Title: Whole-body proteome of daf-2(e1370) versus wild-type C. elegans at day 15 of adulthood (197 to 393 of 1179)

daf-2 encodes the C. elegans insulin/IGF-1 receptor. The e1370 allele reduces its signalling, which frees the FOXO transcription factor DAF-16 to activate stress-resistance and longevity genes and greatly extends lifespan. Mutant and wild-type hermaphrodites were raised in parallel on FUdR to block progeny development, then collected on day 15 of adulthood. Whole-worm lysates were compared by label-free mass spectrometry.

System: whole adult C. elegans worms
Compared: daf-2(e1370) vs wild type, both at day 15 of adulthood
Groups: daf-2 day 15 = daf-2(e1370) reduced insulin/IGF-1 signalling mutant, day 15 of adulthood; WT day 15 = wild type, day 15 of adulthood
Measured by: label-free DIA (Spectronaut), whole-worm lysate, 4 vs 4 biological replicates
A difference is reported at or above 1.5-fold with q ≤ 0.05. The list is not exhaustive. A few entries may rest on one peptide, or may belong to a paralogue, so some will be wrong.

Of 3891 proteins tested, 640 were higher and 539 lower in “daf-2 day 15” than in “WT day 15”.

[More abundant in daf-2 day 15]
Probable peptidyl-tRNA hydrolase 2 (C24G6.8) — 5.1×
Growth-regulating factor (CELE_ZK470.2) — 5.1×
Serine carboxypeptidase ctsa-1.2 (ctsa-1.2) — 5×
Invertebrate-type lysozyme 3 (ilys-3) — 5×
Superoxide dismutase [Mn] 2, mitochondrial (sod-3) — 5×
Probable [pyruvate dehydrogenase (acetyl-transferring)] kinase, mitochondrial (pdhk-2) — 4.8×
CYtochrome P450 family (cyp-34a9) — 4.8×
Mammalian cell Death Associated Protein related (CELE_T28F4.5) — 4.7×
Protein Up-regulated in Daf-2(Gf) (pud-1.2) — 4.7×
LiPid Depleted (lpd-8) — 4.6×
Neuropeptide-Like Protein (nlp-24) — 4.6×
Ferritin (CELE_F09F7.6) — 4.6×
Glyceraldehyde-3-phosphate dehydrogenase 3 (gpd-3) — 4.5×
Inosine triphosphate pyrophosphatase (hap-1) — 4.5×
Microfilaria Surface-Associated protein (msa-1) — 4.5×
Cystatin cpi-1 (cpi-1) — 4.5×
WH2 domain-containing protein (CELE_T24B8.4) — 4.5×
Probable multifunctional protein ADE2 (paic-1) — 4.4×
Dauer Up-Regulated (dur-1) — 4.4×
Pre-mRNA-splicing factor syf-2 (syf-2) — 4.4×
STCH (Truncated HSP) family (stc-1) — 4.3×
ATP-dependent DNA helicase II subunit 2 (cku-80) — 4.3×
Small nuclear ribonucleoprotein Sm D3 (snr-1) — 4.2×
TransThyretin-Related family domain (ttr-26) — 4.1×
Glutathione peroxidase 1 (gpx-1) — 4.1×
Choline kinase B2 (ckb-2) — 4.1×
Lipase_GDSL domain-containing protein (CELE_F13H8.11) — 4×
Putative pterin-4-alpha-carbinolamine dehydratase (pcbd-1) — 4×
Galectin (lec-10) — 4×
FIP (Fungus-Induced Protein) Related (fipr-22) — 3.9×
Catalase (ctl-3) — 3.9×
Fe2OG dioxygenase domain-containing protein (B0564.2) — 3.9×
Plant Late Embryo Abundant (LEA) related (lea-1) — 3.8×
Zinc finger protein mex-5 (mex-5) — 3.8×
ethanolamine-phosphate cytidylyltransferase (CELE_Y37E3.11) — 3.8×
Fatty acid-binding protein homolog 1 (lbp-1) — 3.8×
Candidate secreted effector protein (CELE_Y62H9A.3) — 3.8×
TransThyretin-Related family domain (ttr-48) — 3.8×
PUF (Pumilio/FBF) domain-containing (puf-9) — 3.7×
Carboxylic ester hydrolase (cest-1) — 3.7×
ATPase inhibitor mai-1, mitochondrial (mai-1) — 3.7×
DeHydrogenases, Short chain (C30G12.2) — 3.7×
Mitochondrial import inner membrane translocase subunit tim-16 (F45G2.8) — 3.6×
DeHydrogenases, Short chain (dhs-4) — 3.6×
Shugoshin_C domain-containing protein (CELE_R11H6.4) — 3.6×
EF-hand domain-containing protein (CELE_T10H9.8) — 3.5×
DeHydrogenases, Short chain (dhs-14) — 3.5×
Arf-GAP domain-containing protein (CELE_W09D10.1) — 3.5×
Probable NADH dehydrogenase [ubiquinone] iron-sulfur protein 6, mitochondrial (nduf-6) — 3.5×
Transcellular chaperone signaling (X)cross tissue (C06A1.2) — 3.4×
SYM-1 protein (sym-1) — 3.4×
Cytochrome c 2.1 (cyc-2.1) — 3.4×
Uncharacterized protein (CELE_R08E3.2) — 3.4×
Dauer or Aging adult Overexpression (dao-3) — 3.4×
Amidophosphoribosyltransferase (ppat-1) — 3.4×
Heat Shock Protein (hsp-12.3) — 3.3×
ImmunoGlobulin-like Cell adhesion Molecule family (igcm-3) — 3.3×
N-acetylglucosamine-6-phosphate deacetylase (F59B2.3) — 3.3×
ASpartyl Protease (asp-5) — 3.3×
Uncharacterized protein (oxy-5) — 3.3×
Acyl-CoA-binding protein homolog 1 (acbp-1) — 3.3×
UNC-45 (unc-45) — 3.3×
PHB domain-containing protein (CELE_T01C8.2) — 3.2×
DAF-16/FOXO Controlled, germline Tumor affecting (dct-16) — 3.2×
Rab-11 Family Interacting-Protein (rfip-1) — 3.2×
Sulfide Quinone oxidoReDuctase (sqrd-1) — 3.2×
F-box associated domain-containing protein (CELE_R03H10.1) — 3.2×
Lipoprotein (CELE_F30A10.13) — 3.2×
Ubiquitin carboxyl-terminal hydrolase (ubh-2) — 3.2×
Putative aminopeptidase-2 (T16G12.1) — 3.2×
RING-type domain-containing protein (CELE_F41E7.9) — 3.1×
TransThyretin-Related family domain (ttr-50) — 3.1×
Galectin (lec-4) — 3.1×
SXP/RAL-2 family protein Ani s 5-like cation-binding domain-containing protein (C06A8.3) — 3.1×
Protein lilliputian (CELE_F32D1.7) — 3×
Xanthine dehydrogenase (CELE_F15E6.6) — 3×
5-Aminoimidazole-4-carboxamide ribonucleotide formylTransferase/IMP Cyclohydrolase homolog (atic-1) — 3×
Heterogeneous nuclear ribonucleoprotein A1 (hrpa-1) — 3×
Mitochondrial import inner membrane translocase subunit TIM14 (dnj-21) — 3×
DH domain-containing protein (unc-73) — 3×
Catalase-2 (ctl-1) — 3×
Prion-like-(Q/N-rich)-domain-bearing protein (CELE_Y43F8B.1) — 3×
Glutamine synthetase (gln-3) — 3×
Putative serine protease pcp-1 (pcp-1) — 3×
C-type LECtin (clec-266) — 2.9×
Spindle apparatus protein lin-5 (lin-5) — 2.9×
Endonuclease G, mitochondrial (cps-6) — 2.9×
FK506-binding protein 5-like (CELE_F56D5.6) — 2.9×
DUF148 domain-containing protein (CELE_K02F3.9) — 2.9×
Putative fatty acid elongase 3 (elo-3) — 2.9×
CDGSH Iron Sulfur Domain protein homolog (cisd-3.2) — 2.9×
DUF4440 domain-containing protein (CELE_T02D1.8) — 2.8×
Glycogenin-1 (gyg-1) — 2.8×
MLP/CRP family (Muscle LIM Protein/Cysteine-rich Protein) (mlp-1) — 2.8×
DUF281 domain-containing protein (CELE_D1086.10) — 2.8×

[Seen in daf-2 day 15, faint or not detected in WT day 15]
CCHC-type domain-containing protein (CELE_F15D4.5) — 4/4 replicates
Long chain fatty acid elongase 5 (elo-5) — 4/4 replicates
Homeobox protein ceh-38 (ceh-38) — 4/4 replicates
RaBConnectin related (rbc-2) — 4/4 replicates
SKN-1 Dependent Zygotic transcript (sdz-8) — 4/4 replicates
ATP-dependent Clp protease ATP-binding subunit clpX-like, mitochondrial (CELE_D2030.2) — 4/4 replicates

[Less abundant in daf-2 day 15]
BTB domain-containing protein (CELE_F15B10.3) — 4.8×
Protein irg-1 (irg-1) — 4.8×
Major facilitator superfamily (MFS) profile domain-containing protein (CELE_T27D12.1) — 4.7×
Histone H3.3-like type 2 (his-74) — 4.5×
Retrotransposon protein (CELE_F07B7.2) — 4.5×
Cleft lip and palate transmembrane protein 1 homolog (C36B7.6) — 4.4×
Ribosomal protein, Large subunit, Acidic (P1) (rla-2) — 4.4×
Translation initiation factor eIF2B subunit alpha (ZK1098.4) — 4.4×
Gamma-glutamyltranspeptidase 1 (C53D5.5) — 4.4×
Dymeclin (C47D12.2) — 4.3×
FUMarase (fum-1) — 4.3×
MIF-like protein mif-2 (mif-2) — 4.1×
AdaPtin, Small chain (Clathrin associated complex) (aps-1) — 4.1×
Uncharacterized protein (C08F8.3) — 4.1×
DEgenerin Like (del-6) — 4.1×
IgGFc_binding domain-containing protein (C12D12.1) — 4.1×
E3 ubiquitin-protein ligase wwp-1 (wwp-1) — 4×
SPerm CHromatin enriched (spch-1) — 4×
PLCXc domain-containing protein (CELE_F38E9.1) — 4×
Atypical kinase coq-8, mitochondrial (coq-8) — 3.9×
Complex III subunit 9 (C14B9.10) — 3.9×
Probable dynein light chain 2, cytoplasmic (dlc-2) — 3.9×
N-alpha-AcetylTransferase C complex subunit (natc-1) — 3.9×
Ribosome biogenesis protein BRX1 homolog (K12H4.3) — 3.8×
ATP-dependent zinc metalloprotease YME1 homolog (ymel-1) — 3.8×
HEAT repeat-containing protein 1 homolog (toe-1) — 3.8×
Uncharacterized protein B0361.3 (B0361.3) — 3.8×
MethylTransferase modifying glutamine (Q) (mtq-2) — 3.7×
P-GlycoProtein related (pgp-6) — 3.7×
Ferritin (ftn-2) — 3.7×
NUclear localized Metal Responsive (numr-2) — 3.7×
Carboxylic ester hydrolase (B0238.1) — 3.7×
N-terminal acetyltransferase B complex subunit NAA25 homolog (cra-1) — 3.7×
Serine/threonine-protein kinase max-2 (max-2) — 3.6×
UDP-GlucuronosylTransferase (ugt-13) — 3.6×
COLlagen (col-106) — 3.6×
RNA polymerase II subunit A C-terminal domain phosphatase (fcp-1) — 3.5×
Phosphatidylinositol-3,5-bisphosphate 3-phosphatase MTMR3 (mtm-3) — 3.5×
Membrane transporter protein (CELE_T16A9.5) — 3.4×
RUN domain-containing protein (CELE_T10B10.3) — 3.4×
G_PROTEIN_RECEP_F1_2 domain-containing protein (B0546.5) — 3.3×
Toxin (CELE_F57C2.4) — 3.3×
DUF4349 domain-containing protein (CELE_Y47D3A.13) — 3.3×
Dynein regulatory complex subunit 4 (CELE_Y18D10A.11) — 3.3×
RNP (RRM RNA binding domain) containing (rnp-3) — 3.3×
Prolyl Carboxy Peptidase like (pcp-4) — 3.3×
Putative UDP-glucuronosyltransferase ugt-58 (ugt-58) — 3.3×
V-type proton ATPase 21 kDa proteolipid subunit c'' (vha-4) — 3.3×
MO25-like protein 2 (mop-25.2) — 3.3×
PHAryngeal gland Toxin-related (phat-3) — 3.2×
Mannose-P-dolichol utilization defect 1 protein homolog (mpdu-1) — 3.2×
UBX domain-containing protein (CELE_H40L08.1) — 3.1×
GPN-loop GTPase 3 (CELE_Y75B8A.14) — 3.1×
T20D4.11-like domain-containing protein (CELE_Y43F8B.11) — 3.1×
DUF7087 domain-containing protein (CELE_F17E9.5) — 3.1×
Fungal lipase-type domain-containing protein (CELE_Y54G2A.45) — 3.1×
TWiK family of potassium channels protein 18 (twk-18) — 3.1×
P-GlycoProtein related (pgp-8) — 3.1×
DNA-directed RNA polymerase II subunit RPB2 (rpb-2) — 3.1×
Peroxidase skpo-1 (skpo-1) — 3.1×
Yeast SEC homolog (sec-31) — 3×
Putative 1-acyl-sn-glycerol-3-phosphate acyltransferase acl-1 (acl-1) — 3×
SR Protein (Splicing factor) (rsp-8) — 3×
Methyltransferase BUD23 (C27F2.4) — 3×
Peptide transporter family 1 (pept-1) — 3×
Metaxin-1 homolog (mtx-1) — 3×
C.Elegans Chromodomain protein (cec-5) — 3×
Phosphatidylserine decarboxylase proenzyme, mitochondrial (psd-1) — 3×
RNA helicase (C24H12.4) — 3×
Charged multivesicular body protein 7 (CELE_T24B8.2) — 3×
Ubiquitin-like protein 5 (ubl-5) — 3×
Pre-mRNA-splicing factor Syf1/CRNKL1-like C-terminal HAT-repeats domain-containing protein (CELE_M03F8.3) — 3×
Serine/threonine-protein kinase RIO1 (riok-1) — 2.9×
CHK kinase-like domain-containing protein (CELE_F59B1.8) — 2.9×
CUB-like domain-containing protein (C29F3.7) — 2.9×
26S proteasome non-ATPase regulatory subunit 10 (CELE_F40G9.17) — 2.9×
Fatty Acid SyNthase (fasn-1) — 2.9×
26S rRNA (cytosine-C(5))-methyltransferase nsun-1 (nsun-1) — 2.9×
Splicing Factor ThreeB (3b) Subunit homolog (sftb-2) — 2.9×
Centromere/kinetochore protein zw10 homolog (czw-1) — 2.8×
Mitotic checkpoint serine/threonine-protein kinase bub-1 (bub-1) — 2.8×
Eukaryotic translation initiation factor 3 subunit L (eif-3.L) — 2.8×
Large ribosomal subunit protein uL14 (rpl-23) — 2.8×
Zinc MetalloProtease (zmp-4) — 2.8×
26S rRNA (cytosine-C(5))-methyltransferase nsun-5 (nsun-5) — 2.8×
Stomatin-like protein stl-1 (stl-1) — 2.8×
Uncharacterized protein byn-1 (byn-1) — 2.7×
N-acyl-phosphatidylethanolamine-hydrolyzing phospholipase D 2 (nape-2) — 2.7×
Coatomer subunit epsilon (cope-1) — 2.7×
SaPosin-like Protein family (spp-15) — 2.7×
Nuclear migration and anchoring protein unc-84 (unc-84) — 2.7×
Nucleolar protein 16 (nol-16) — 2.7×
Vacuolar protein sorting-associated protein 35 (vps-35) — 2.7×
Uncharacterized protein (CELE_T21F4.1) — 2.7×
DUF7622 domain-containing protein (CELE_F44D12.2) — 2.7×
TFG domain-containing protein (B0205.8) — 2.7×